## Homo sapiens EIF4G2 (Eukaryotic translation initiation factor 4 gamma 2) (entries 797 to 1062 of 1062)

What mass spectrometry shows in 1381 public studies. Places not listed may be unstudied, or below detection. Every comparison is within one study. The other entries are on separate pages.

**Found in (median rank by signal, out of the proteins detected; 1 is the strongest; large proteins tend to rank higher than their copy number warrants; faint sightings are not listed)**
* muscle-tendon tissue: #2000 of 3000 (1 study)
* meninges: #2100 of 3100 (1 study)
* temporal artery: #2600 of 4200 (1 study)
* right atrial appendage: #2600 of 3900 (1 study)
* bile duct: #2800 of 4600 (1 study)
* SaOS-2 cells: #3400 of 5400 (2 studies, 2300 to 4600)

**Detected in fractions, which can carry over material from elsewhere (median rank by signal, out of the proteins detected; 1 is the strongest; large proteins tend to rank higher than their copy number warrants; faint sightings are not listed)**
* fibroblasts, organelles (Homo sapiens with Murine respirovirus): #120 of 6700 (1 study)
* fibroblasts, organelles: #130 of 6700 (1 study)
* PC-3 cells, membranes: #200 of 4600 (1 study)
* fibroblasts, nucleus (Homo sapiens with Murine respirovirus): #290 of 6600 (1 study)
* iPSC-derived cortical neurons, insoluble fraction: #210 of 3200 (1 study)
* K562 cells, NP-40-soluble fraction: #270 of 5400 (1 study)
* fibroblasts, nucleus: #310 of 6600 (1 study)
* fetal cortex cerebroids, insoluble extracellular matrix fraction: #190 of 2500 (1 study)
* HEK293T cells, gel filtration complex fractions: #160 of 1500 (1 study)
* PNT2 cells, membranes: #240 of 3000 (1 study)
* fibroblasts, cytosol: #380 of 6100 (1 study)
* fetal cortex cerebroids, soluble ECM fraction: #270 of 2800 (1 study)
* Huh7 cells, cytoplasm: #400 of 5700 (1 study)
* fibroblasts, cytosol (Homo sapiens with Murine respirovirus): #410 of 5900 (1 study)
* K562 cells, lysosomal insoluble fraction: #360 of 3600 (1 study)
* IMR-90 cells, insoluble fraction: #530 of 7300 (1 study)
* SHEP21N cells, membranes: #370 of 3200 (1 study)
* HEK293F cells, sucrose cushion pellet: #300 of 2000 (1 study)
* NCI-H358 cells in decellularized lung scaffold, extracellular matrix extract (Homo sapiens with Rattus norvegicus): #370 of 3000 (1 study)
* naive pluripotent stem cells, chromatin: #510 of 5600 (1 study)
* HBEC34-KT cells, culture medium: #490 of 5000 (1 study)
* HL-60 cells, nucleus: #280 of 1300 (1 study)
* HEK293T cells, REEP5-positive ER membrane vesicles: #500 of 3700 (1 study)
* HEK293 cells, soluble fraction: #550 of 4300 (1 study)
* iPSC-derived motor neurons, synaptosomes: #490 of 3300 (1 study)
* HEK293T cells, microsomes: #710 of 6400 (1 study)
* Jurkat cells, extracellular vesicles: #610 of 4600 (1 study)
* PANC-1 cells, extracellular vesicles: #460 of 2500 (1 study)
* metastatic melanoma tissue, extracellular vesicles: #710 of 6000 (1 study)
* fetal cortex cerebroids, cellular CHAPS-soluble fraction: #480 of 2700 (1 study)
* HEK293 cells, polysome fractions 11-20: #440 of 2300 (1 study)
* rhabdomyosarcoma cells, membranes: #620 of 4500 (1 study)
* U2OS cells, SDS-insoluble fraction: #290 of 1000 (1 study)
* HCT116 cells, cytoplasm: #530 of 3000 (2 studies, 230 to 840)
* Jurkat cells, nucleus: #430 of 1900 (1 study)
* Caco-2 cells, membranes: #510 of 2600 (1 study)
* kidney organoids, cellular fraction: #640 of 4100 (1 study)
* RPMI 8226 cells, cell surface: #420 of 1700 (1 study)
* SK-BR-3 cells, membranes: #500 of 2500 (1 study)
* BEAS-2B cells, nucleus: #620 of 3600 (1 study)
* iPSC-derived cardiac fibroblast matrix, decellularized extracellular matrix: #780 of 5700 (1 study)
* HepG2 cells, mitochondria: #430 of 1700 (1 study)
* BLaER1 cells, chromatin: #730 of 4800 (1 study)
* RT4 cells, amyloid fraction: #390 of 1300 (1 study)
* KE-37 cells, centrosomes: #610 of 3000 (1 study)
* HIPEC cells, extracellular vesicles (Homo sapiens with Human betaherpesvirus 5): #550 of 2300 (1 study)
* HEK293F cells, cytoplasm: #930 of 5700 (1 study)
* HEK293 cells, polysome fractions 9-10: #670 of 2900 (1 study)
* plasma cells, cell surface: #740 of 3500 (1 study)
* MM.1S cells, cell surface: #690 of 2900 (1 study)
* foreskin fibroblasts, cytoplasm: #980 of 5900 (1 study)
* K562 cells, lysosomes: #790 of 3700 (1 study)
* spinal cord, synaptoneurosomes: #960 of 5500 (1 study)
* U2OS cells, mitochondrial membranes: #790 of 3600 (1 study)
* BV-173 cells, cell surface: #660 of 2500 (1 study)
* cerebral cortex, synaptoneurosomes: #970 of 5400 (1 study)
* RPE1 cells, chromatin: #900 of 4600 (1 study)
* HEK293 cells, Sarkosyl-soluble fraction: #780 of 3300 (1 study)
* HEK293 cells, cytosol: #800 of 3500 (1 study)
* HIPEC cells, extracellular vesicles: #650 of 2200 (1 study)
* glioblastoma cells, mitochondria-associated membranes: #1300 of 7500 (1 study)
* colorectal cancer cell lines, culture medium: #960 of 4100 (1 study)
* HEK293 cells, nucleoplasm: #920 of 3700 (2 studies, 850 to 980)
* A549 cells, early endosomes (Homo sapiens with Influenza A virus): #1300 of 7400 (1 study)
* PANC-1 cells, culture medium: #820 of 2800 (1 study)
* Huh7 cells, nucleus: #1000 of 4200 (1 study)
* MDA-MB-231 cells, nucleus: #1100 of 4600 (1 study)
* Expi293F cells, extracellular vesicles: #850 of 2900 (1 study)
* pancreatic cancer cell lines, culture medium: #1000 of 4100 (1 study)
* cancer-associated fibroblasts, culture medium: #1000 of 4100 (1 study)
* angular gyrus, sarkosyl-insoluble fraction: #1400 of 7500 (1 study)
* AMO-1 cells, cell surface: #960 of 3400 (1 study)
* LAPC-4 cells, extracellular vesicles: #1300 of 5600 (1 study)
* cerebral cortex, microvessels: #1400 of 6100 (1 study)
* LS1034 cells, culture medium: #1300 of 5700 (1 study)
* lung cancer cell lines, culture medium: #1100 of 4100 (1 study)
* HCT116 cells, nucleus: #1100 of 3500 (3 studies, 200 to 1200)
* PC-3 cells, extracellular vesicles: #1100 of 3600 (1 study)
* BEAS-2B cells, cytoplasm: #1100 of 3800 (1 study)
* ASC52telo cells, extracellular vesicles: #1100 of 3700 (1 study)
* HEK293 cells, chromatin: #1200 of 4500 (1 study)
* A549 cells, late endosomes (Homo sapiens with Influenza A virus): #1600 of 7200 (1 study)
* NGP cells, plasma membrane: #1400 of 5500 (1 study)
* retinal pigment epithelium, mitochondria-enriched fraction: #1200 of 4100 (1 study)
* brain white matter, myelin: #1300 of 4600 (1 study)

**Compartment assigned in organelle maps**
* cytoplasm: MRC-5 cells, fibroblasts

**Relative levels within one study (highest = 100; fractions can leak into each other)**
* BT-20 cells 100, CAL-51 cells 68, HCC38 cells 66, HCC1143 cells 64, down to MCF7 cells 51
* THP-1 cells 100, MM6 cells 91, RS4;11 cells 89, UT-7 cells 86, down to MM1 cells 38
* fractions of trophectoderm stem cells: whole 100, extracellular vesicles 43, nanovesicles 38
* BLM cells 100, SK-MEL-147 cells 68, Jurkat cells 60, LPS141 cells 59, down to K562 cells 32
* PANC-1 cells 100, AsPC-1 cells 68, HPAC cells 67, Panc 10.05 cells 65, down to MIA PaCa-2 cells 56
* PANC-1 cells 100, PANC-1 and stellate cell co-culture 76
* PANC-1 cells 100, PANC-1 and stellate cell co-culture 81, pancreatic stellate cells 2
* NIH:OVCAR-3 cells 100, SK-OV-3 cells 72, CaOV3 cells 62, ES-2 cells 57, down to KURAMOCHI cells 35
* fractions of HEK293T cells: whole 100, microsomes 48, SEC61b-positive ER membrane vesicles 41

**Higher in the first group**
* EBV infection (4 days) vs uninfected — primary B cells isolated from human peripheral blood and cultured — 1.3x (n=3)
* triple-negative breast tumor vs matched adjacent non-tumor tissue — surgically resected breast tissue from patients with triple-negative breast cancer — 1.8x (n=9)
* heat shock vs control — crude chromatin fraction of human HEK293 cells — 1.8x (n=3)
* heat shock followed by recovery vs control — crude chromatin fraction of human HEK293 cells — 1.6x (n=3)
* Httex1 72Q vs Httex1 16Q — urea-soluble insoluble fraction of human HEK293 cells transfected with huntingtin exon 1 constructs — 12x (n=3)
* Httex1 72Q-GFP vs GFP alone — urea-soluble insoluble fraction of human HEK293 cells transfected with huntingtin exon 1 constructs — 12x (n=3)
* MARCHF6 knockout vs non-targeting control — human HEK293T cells — 1.3x (n=3)
* 25 µM mitragynine (24 h) vs DMSO vehicle — human HT-29 colorectal adenocarcinoma cells — 1.5x (n=5)
* 50 µM mitragynine (24 h) vs DMSO vehicle — human HT-29 colorectal adenocarcinoma cells — 1.5x (n=5)
* day 60 vs day 5 of maturation, wild type — human iPSC-derived cardiomyocytes — 27x (n=3)
* day 60 vs day 5 of maturation, cTnC D65A mutant — human iPSC-derived cardiomyocytes — 9.9x (n=3)
* CTL019 CAR-T cells (3 days) vs no CAR-T cells, non-targeting control — human JeKo-1 mantle cell lymphoma cells with CRISPR activation — 1.8x (n=3)
* hepatocellular carcinoma tumor vs adjacent non-tumor tissue — liver tissue from patients with hepatocellular carcinoma — 2.1x (n=124)
* lymphocyte-rich hepatocellular carcinoma vs adjacent normal tissue — formalin-fixed paraffin-embedded liver tissue from patients with hepatocellular carcinoma — 1.8x (n=13)
* M1 macrophages vs monocytes — monocyte-derived myeloid cells from healthy human blood donors vs monocytes from healthy human blood donors — 1.6x (n=3)
* M2 macrophages vs monocytes — monocyte-derived myeloid cells from healthy human blood donors vs monocytes from healthy human blood donors — 1.8x (n=3)
* day 10 vs day 1 of differentiation, without IGF1 — primary human myotubes differentiated in culture from skeletal muscle myoblasts in serum-free medium — 2.9x (n=4)
* day 10 vs day 1 of differentiation, with IGF1 — primary human myotubes differentiated in culture from skeletal muscle myoblasts in serum-free medium — 2x (n=4)
* TGF-beta (24 h) vs unstimulated — human NCI-H1975 lung carcinoma cells — 1.7x (n=3)
* 2 days after wounding vs 1 day after wounding — full-thickness skin biopsies from leg wounds of healthy older adults — 1.5x (n=14)
* 7 days after wounding vs 1 day after wounding — full-thickness skin biopsies from leg wounds of healthy older adults — 1.6x (n=14)
* TNF plus Smac mimetic plus IDN-6556 (7 h) vs untreated — culture supernatant of human U937 cells — 4.1x (n=4)
* IDN-6556 added to TNF plus Smac mimetic (7 h) — culture supernatant of human U937 cells — 2.5x (n=4)

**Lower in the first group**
* 6 Gy irradiation (48 h) vs untreated, in PBRM1 knockout cells — human 1BR3-hTERT immortalized fibroblasts — 1.3x (n=2)
* dexamethasone (1 µM, 48 h) vs untreated — human A549 lung adenocarcinoma cells — 1.5x (n=4)
* adipogenic differentiation (14 days) vs undifferentiated — human bone marrow-derived mesenchymal stromal cells expanded in culture — 2.1x (n=5)
* c9+FTLD-TDP vs healthy control — brain tissue from human donors — 2.3x (n=10)
* ERRα shRNA knockdown vs control shRNA — human Caki-1 clear cell renal carcinoma cells — 1.8x (n=3)
* conversion into adipocyte-like cells vs non-converted fibroblasts — normal human dermal fibroblasts cultured in vitro — 1.7x (n=6)
* 30 days of differentiation vs undifferentiated stem cells — human neocortex-derived neuroepithelial stem cell cultures — 1.9x (n=3)
* 60 days of differentiation vs undifferentiated stem cells — human neocortex-derived neuroepithelial stem cell cultures — 1.8x (n=3)
* 90 days of differentiation vs undifferentiated stem cells — human neocortex-derived neuroepithelial stem cell cultures — 1.8x (n=3)
* 120 days of differentiation vs undifferentiated stem cells — human neocortex-derived neuroepithelial stem cell cultures — 2.1x (n=2)
* DAP5 shRNA knockdown vs non-targeting shRNA — human H9 embryonic stem cells grown on Matrigel after passage on mouse feeder fibroblasts — 3.5x (n=4)
* eosinophilic esophagitis vs healthy control — esophageal epithelial biopsies from adults — 2.3x (n=10)
* cerebral amyloid angiopathy vs non-demented controls (Braak 0-3) — frontal cortex tissue homogenates from human donors — 1.8x (n=5)
* 5 µM FRB56 vs untreated — patient-derived GNS166 glioma stem cells cultured as adherent neural stem cell cultures — 1.6x (n=4)
* MRPS27 knockout vs wild type — human HEK293 cells — 1.8x (n=4)
* cysteine-free medium vs complete medium (24 h) — human HEK293T cells — 1.8x (n=4)
* day 12 of hepatogenic differentiation vs day 0 undifferentiated — human induced pluripotent stem cells undergoing hepatogenic differentiation — 1.8x (n=4)
* day 12 of HC3X differentiation vs day 0 undifferentiated — human induced pluripotent stem cells undergoing hepatogenic differentiation — 2.4x (n=4)
* day 20 of HC3X differentiation vs day 0 undifferentiated — human induced pluripotent stem cells undergoing hepatogenic differentiation — 3.5x (n=4)
* venetoclax-azacitidine resistant subline vs parental — human HL-60 acute myeloid leukemia cells — 4.7x (n=4)
* LYN knockout vs wild type — secreted proteins in serum-free conditioned medium of human HS-5 bone marrow stromal cells — quantified only in LYN WT (n=3)
* ionizing radiation-induced senescence vs proliferating cells — human hTERT RPE-1 retinal pigment epithelial cells — 1.7x (n=4)
* day 7 vs day 0 of differentiation — human imBMEP-A immortalized bone marrow erythroid progenitor cells — 9.5x (n=8)
* day 40 neurons vs undifferentiated iPSCs — human iPSC-derived NGN2-induced glial-free excitatory neurons (igNeurons) differentiated from iPSCs — 2x (n=3)
* HSV-1 (MOI 1, 5 days) vs mock infection — human iPSC-derived (KOLF2.1J) neurons differentiated for 21 days — 1.5x (n=3)
* day 7 of differentiation vs day 0 iPSCs — human Ff-I01 iPSCs differentiated into hepatocyte-like cells in 2D culture — 1.4x (n=3)
* day 11 of differentiation vs day 0 iPSCs — human Ff-I01 iPSCs differentiated into hepatocyte-like cells in 2D culture — 1.5x (n=3)
* day 13 of differentiation vs day 0 iPSCs — human Ff-I01 iPSCs differentiated into hepatocyte-like cells in 2D culture — 1.6x (n=3)
* day 17 of differentiation vs day 0 iPSCs — human Ff-I01 iPSCs differentiated into hepatocyte-like cells in 2D culture — 2.4x (n=2)
* day 21 of differentiation vs day 0 iPSCs — human Ff-I01 iPSCs differentiated into hepatocyte-like cells in 2D culture — 1.4x (n=3)
* chronic BRAF-inhibitor resistant vs parental, both DMSO-treated — human K029A melanoma cells — 1.3x (n=3)
* differentiation day 3 (72 h) vs proliferating myoblasts (day -1) — immortalized human KM155C25 skeletal muscle satellite cells — 1.4x (n=3)
* differentiation day 4 (96 h) vs proliferating myoblasts (day -1) — immortalized human KM155C25 skeletal muscle satellite cells — 1.5x (n=3)
* lung adenocarcinoma vs matched adjacent normal lung — surgically resected lung tissue from lung adenocarcinoma patients — 8.6x (n=22)
* palbociclib (7 days) vs DMSO, in serum-containing medium — human MDA-MB-231 breast cancer cells — 1.8x (n=2)
* palbociclib (7 days) vs DMSO, serum-free medium for the last 24 h — human MDA-MB-231 breast cancer cells — 1.4x (n=3)
* formalin-fixed paraffin-embedded vs fresh frozen preservation — WHO grade I meningioma tumour tissue from patients — 1.6x (n=8)
* 100 nM crenolanib vs DMSO control — extracellular vesicles secreted by human MOLM-14 acute myeloid leukemia cells — 1.6x (n=3)
* 10 nM crenolanib plus 50 nM HPI-1 vs DMSO control — extracellular vesicles secreted by human MOLM-14 acute myeloid leukemia cells — 1.6x (n=3)
* day 8 vs day 0 of neuronal induction, 2D culture — human ReNcell neural stem cells differentiated into neurons — 1.4x (n=2)
* day 18 vs day 0 of neuronal induction, 2D culture — human ReNcell neural stem cells differentiated into neurons — 1.4x (n=2)
* retinoic acid in 10% FBS for 6 days vs undifferentiated — human SH-SY5Y neuroblastoma cells — 1.5x (n=3)
* FB23-2 (8 µM, 24 h) vs DMSO — patient-derived SU-DIPGXIII diffuse midline glioma cells — 1.6x (n=3)
* SW620 vs SW480 cells — human SW620 colorectal adenocarcinoma cells vs human SW480 colorectal adenocarcinoma cells — 1.3x (n=3)
* hypospermatogenesis vs obstructive azoospermia with normal spermatogenesis — formalin-fixed paraffin-embedded testis biopsies from men with azoospermia — 1.7x (n=9)
* Sertoli cell only syndrome vs obstructive azoospermia with normal spermatogenesis — formalin-fixed paraffin-embedded testis biopsies from men with azoospermia — 2x (n=9)
* reconditioning with whole blood vs decellularized — tissue-engineered human veins — 1.3x (n=15)
* aging vs control — human WI-38 fibroblast cells — 1.6x

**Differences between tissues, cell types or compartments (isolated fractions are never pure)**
* density fraction 8 vs fraction 1 — extracellular vesicles isolated by density gradient from postmortem brain tissue of individuals with Alzheimer's disease — 4.8x higher (n=5)
* nucleus vs cytosol, resting cells — Homo sapiens CD4+ T cells — 2.9x lower (n=3)
* membrane/organelle fraction vs cytosol, resting cells — Homo sapiens CD4+ T cells — 1.9x lower (n=3)
* cultured fibroblasts vs cultured keratinocytes — Homo sapiens — 2.6x higher (n=5)
* fibroblastic foci vs IPF alveoli — laser-capture microdissected formalin-fixed lung tissue from humans — 3.8x higher (n=12)
* nuclear vs cytoplasmic fraction, mock-infected — Homo sapiens foreskin fibroblasts — 2x lower (n=3)
* nuclear fraction vs cytoplasmic fraction — Homo sapiens HEK293F cells — 3x lower (n=4)
* microsomes vs cell lysate — human HEK293T cells expressing cleavable epitope-tagged REEP5 — 1.5x lower (n=3)
* microsomes vs cell lysate — human HEK293T cells expressing cleavable epitope-tagged SEC61b — 2.1x lower (n=3)
* KURAMOCHI vs NIHOVCAR3 cells — Homo sapiens — 2.9x lower (n=6)
* KURAMOCHI vs CAOV3 cells — Homo sapiens — 1.7x lower (n=6)
* liver sinusoidal endothelial cells vs hepatocytes — Homo sapiens — 2.3x higher (n=3)
* nucleus vs whole cell input — human neural stem cells — 1.5x lower (n=4)
* nucleus vs cytosol — human neural stem cells — 1.7x lower (n=4)
* PC3 vs 22RV1 cells, both vehicle controls in full medium — Homo sapiens — 3.4x higher (n=2)
* SCC-25 cells vs HSC-6 cells — Homo sapiens — 1.9x higher (n=3)
* skull vs pelvis — Homo sapiens — 1.5x lower (n=15)
* small extracellular vesicles vs cell lysate — human SW480 colorectal cancer cells — 2.8x lower (n=3)
* large extracellular vesicles vs cell lysate — human SW480 colorectal cancer cells — 2.6x lower (n=3)
* small extracellular vesicles vs cell lysate — human SW620 colorectal cancer cells — 2.4x lower (n=3)
* large extracellular vesicles vs cell lysate — human SW620 colorectal cancer cells — 3.2x lower (n=3)
* small membrane-bound remnants vs cell lysate — human SW620 colorectal cancer cells — 2.1x lower (n=3)
* extruded nanovesicles vs whole cell lysate — Homo sapiens trophectoderm stem cells — 3.2x lower (n=5)
* extracellular vesicles vs whole cell lysate — Homo sapiens trophectoderm stem cells — 2.2x lower (n=6)

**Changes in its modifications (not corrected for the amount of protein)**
* K529 acetylation (P78344): HDAC3 knockout with catalytically inactive HDAC3 vs wild type — human HAP1 cells — 1.7x higher (n=3)
* S17 phosphorylation (P78344): 10% serum (10 min) vs untreated — human HaCaT cells — 1.8x lower (n=4)
* S17 phosphorylation (P78344): okadaic acid vs untreated — human retinal pigment epithelial cells — 3.5x higher (n=3)
* S17 phosphorylation (P78344): 4 days vs 0 min of differentiation — human pluripotent stem cells differentiating into cerebral organoids — 1.6x lower (n=4)
* S17 phosphorylation (P78344): 8 days vs 0 min of differentiation — human pluripotent stem cells differentiating into cerebral organoids — 1.5x lower (n=4)
* S17 phosphorylation (P78344): LB-100 (4 µM, 12 h) vs untreated — human SW-480 colorectal adenocarcinoma cells — 3.4x higher (n=4)
* S22 phosphorylation (P78344): vvDD-IL2 vaccinia virus infection vs mock — human PANC-1 pancreatic carcinoma cells — 4.7x higher (n=4)
* S395 phosphorylation (P78344): CRP-XL (10 µg/ml, 5 min) vs resting — washed blood platelets from healthy adult volunteers — 1.6x lower (n=5)
* S395 phosphorylation (P78344): 10% serum (10 min) vs untreated — human cardiac myocytes (HCM) in culture — 2.7x lower (n=4)
* S395 phosphorylation (P78344): 10% serum (10 min) vs untreated — human HaCaT cells — 4.5x lower (n=4)
* S395 phosphorylation (P78344): Salmonella infection (30 min) vs uninfected — human HCT116 cells — 2.6x lower (n=3)
* S395 phosphorylation (P78344): Salmonella infection for 2 h vs 30 min — human HCT116 cells — 1.8x higher (n=3)
* S395 phosphorylation (P78344): 14H SGK inhibitor vs DMSO, both with IGF1 — human HEK293 cells — 1.8x lower (n=3)
* S395 phosphorylation (P78344): glucagon vs vehicle — human hepatocellular carcinoma cells, phosphopeptide-enriched — 2.1x lower (n=4)
* S395 phosphorylation (P78344): activation for 18 h vs unstimulated — human Jurkat T cells — 3.5x higher (n=3)
* S395 phosphorylation (P78344): FGF4 (1 h) vs untreated — human MCF-7 breast cancer cells — 4.5x lower (n=3)
* S395 phosphorylation (P78344): MRTX1257 (24 h) vs DMSO — human MIA PaCa-2 pancreatic cancer cells — 1.3x lower (n=4)
* S395 phosphorylation (P78344): 10% serum (10 min) vs untreated — human MIA PaCa-2 cells — 4.1x lower (n=4)
* S395 phosphorylation (P78344): 10% serum (10 min) vs untreated — human ML-1 cells — 1.9x lower (n=4)
* S395 phosphorylation (P78344): USP7 inhibitor (2 h) vs untreated — human retinal pigment epithelial cells — 1.6x lower (n=3)
* S395 phosphorylation (P78344): okadaic acid vs untreated — human retinal pigment epithelial cells — 1.7x higher (n=3)
* S395 phosphorylation (P78344): 2 µM rosiglitazone vs solvent control — differentiated human SGBS adipocytes at day 12 — 1.8x higher (n=4)
* S395 phosphorylation (P78344): differentiated adipocytes (solvent) vs preadipocytes — differentiated human SGBS adipocytes at day 12 vs human SGBS preadipocytes — 2.2x lower (n=4)
* S395 phosphorylation (P78344): SCF (8 min) vs untreated — human skin-derived mast cells cultured from skin — 2.7x lower (n=3)
* S395 phosphorylation (P78344): SCF (30 min) vs untreated — human skin-derived mast cells cultured from skin — 2.9x lower (n=3)
* S395 phosphorylation (P78344): SCF (8 min) vs untreated — human skin-derived mast cells cultured from foreskin tissue — 2.7x lower (n=3)
* S395 phosphorylation (P78344): SCF (30 min) vs untreated — human skin-derived mast cells cultured from foreskin tissue — 2.9x lower (n=3)
* S454 phosphorylation (P78344): 10% serum (10 min) vs untreated — human BT-474 cells — 3.6x lower (n=4)
* S454 phosphorylation (P78344): 10% serum (10 min) vs untreated — human cardiac myocytes (HCM) in culture — 1.8x lower (n=4)
* S454 phosphorylation (P78344): 10% serum (10 min) vs untreated — human DLD-1 cells — 2.8x lower (n=4)
* S454 phosphorylation (P78344): 10% serum (10 min) vs untreated — human HaCaT cells — 6.6x lower (n=4)
* S454 phosphorylation (P78344): 10% serum (10 min) vs untreated — human ML-1 cells — 4.6x lower (n=4)
* S479 phosphorylation (P78344): 10% serum (10 min) vs untreated — human cardiac myocytes (HCM) in culture — 2.1x lower (n=4)
* S602 and/or S605 phosphorylation (P78344): copanlisib (24 h) vs vehicle control (24 h) — human pancreatic ductal adenocarcinoma cells — 5x higher (n=3)
* S602 and/or S605 phosphorylation (P78344): copanlisib plus subasumstat (24 h) vs vehicle control (24 h) — human pancreatic ductal adenocarcinoma cells — 4.2x higher (n=3)
* S62 phosphorylation (P78344): vvDD-IL2 vaccinia virus infection vs mock — human PANC-1 pancreatic carcinoma cells — 3x higher (n=4)
* S67 phosphorylation (P78344): 30 min anti-IgM stimulation vs unstimulated, both with DMSO solvent — human BL-2 Burkitt lymphoma cells — 1.6x higher (n=2)
* S67 phosphorylation (P78344): vvDD-IL2 vaccinia virus infection vs mock — human PANC-1 pancreatic carcinoma cells — 3.7x higher (n=4)
* T385 phosphorylation (P78344): 10% serum (10 min) vs untreated — human cardiac myocytes (HCM) in culture — 4.1x higher (n=4)
* T385 phosphorylation (P78344): 10% serum (10 min) vs untreated — human HaCaT cells — 2.4x higher (n=4)
* T397 phosphorylation (P78344): USP7 inhibitor (2 h) vs untreated — human retinal pigment epithelial cells — 1.6x lower (n=3)
* T397 phosphorylation (P78344): okadaic acid vs untreated — human retinal pigment epithelial cells — 1.6x higher (n=3)
* T506 phosphorylation (P78344): DYRK1B-SFB overexpression (doxycycline, 36 h) vs DYRK1B control line — human RPE1 epithelial cells — 2.6x higher (n=2)
* T506 phosphorylation (P78344): DYRK1A(WT)-SFB overexpression vs parental — human RPE-1 retinal pigment epithelial cells — 1.8x higher (n=4)
* T506 phosphorylation (P78344): kinase-dead DYRK1A(K188R)-SFB vs wild-type DYRK1A-SFB overexpression — human RPE-1 retinal pigment epithelial cells — 2.1x lower (n=4)
* T506 phosphorylation (P78344): differentiated adipocytes (solvent) vs preadipocytes — differentiated human SGBS adipocytes at day 12 vs human SGBS preadipocytes — 2.4x higher (n=4)
* T508 phosphorylation (P78344): 30 min anti-IgM stimulation vs unstimulated, both with DMSO solvent — human BL-2 Burkitt lymphoma cells — 1.8x lower (n=2)
* T508 phosphorylation (P78344): CRP-XL (10 µg/ml, 5 min) vs resting — washed blood platelets from healthy adult volunteers — 1.5x lower (n=5)
* T508 phosphorylation (P78344): 10% serum (10 min) vs untreated — human cardiac myocytes (HCM) in culture — 1.8x lower (n=4)
* T508 phosphorylation (P78344): MRTX1257 (24 h) vs DMSO — human NCI-H358 lung cancer cells — 1.3x higher (n=4)
* T508 phosphorylation (P78344): 10% serum (10 min) vs untreated — human HaCaT cells — 2.2x lower (n=4)
* T508 phosphorylation (P78344): Salmonella infection (30 min) vs uninfected — human HCT116 cells — 1.8x lower (n=3)
* T508 phosphorylation (P78344): Salmonella infection (2 h) vs uninfected — human HCT116 cells — 1.7x lower (n=3)
* T508 phosphorylation (P78344): advanced heart failure vs non-failing control — left ventricle myocardium of adult humans — 1.6x lower (n=8)
* T508 phosphorylation (P78344): monkeypox virus infection (24 h) vs mock — human foreskin fibroblast HFF-1 cells — 1.6x lower (n=5)
* T508 phosphorylation (P78344): cisplatin for 24 h vs untreated, V5 control cells — human OVCAR5 ovarian cancer cells — 1.7x lower (n=4)
* T508 phosphorylation (P78344): cisplatin for 24 h vs untreated, V5-CT45 cells — human OVCAR5 ovarian cancer cells — 2.2x lower (n=4)
* T508 phosphorylation (P78344): USP7 inhibitor (2 h) vs untreated — human retinal pigment epithelial cells — 1.5x higher (n=3)
* T508 phosphorylation (P78344): USP7 inhibitor (4 h) vs untreated — human retinal pigment epithelial cells — 1.9x higher (n=2)
* T508 phosphorylation (P78344): okadaic acid vs untreated — human retinal pigment epithelial cells — 2.1x higher (n=3)
* T508 phosphorylation (P78344): DYRK1B-SFB overexpression (doxycycline, 36 h) vs DYRK1B control line — human RPE1 epithelial cells — 1.4x higher (n=2)
* T508 phosphorylation (P78344): DYRK1A(WT)-SFB overexpression vs parental — human RPE-1 retinal pigment epithelial cells — 1.5x higher (n=4)
* T508 phosphorylation (P78344): kinase-dead DYRK1A(K188R)-SFB vs wild-type DYRK1A-SFB overexpression — human RPE-1 retinal pigment epithelial cells — 1.7x lower (n=4)
* T508 phosphorylation (P78344): differentiated adipocytes (solvent) vs preadipocytes — differentiated human SGBS adipocytes at day 12 vs human SGBS preadipocytes — 1.8x higher (n=4)
* T508 phosphorylation (P78344): SCF (8 min) vs untreated — human skin-derived mast cells cultured from skin — 2.5x lower (n=3)
* T508 phosphorylation (P78344): SCF (30 min) vs untreated — human skin-derived mast cells cultured from skin — 2.9x lower (n=3)
* T508 phosphorylation (P78344): SCF (8 min) vs untreated — human skin-derived mast cells cultured from foreskin tissue — 2.5x lower (n=3)
* T508 phosphorylation (P78344): SCF (30 min) vs untreated — human skin-derived mast cells cultured from foreskin tissue — 2.9x lower (n=3)
* T508 phosphorylation (P78344): lipid-tethered Siglec-9 glycopolypeptide vs vehicle, both with LPS for 5 min — CMAS knockout THP-1 macrophages stimulated with LPS — 2.5x lower (n=3)
* T514 phosphorylation (P78344): DYRK1B-SFB overexpression (doxycycline, 36 h) vs DYRK1B control line — human RPE1 epithelial cells — 1.3x higher (n=2)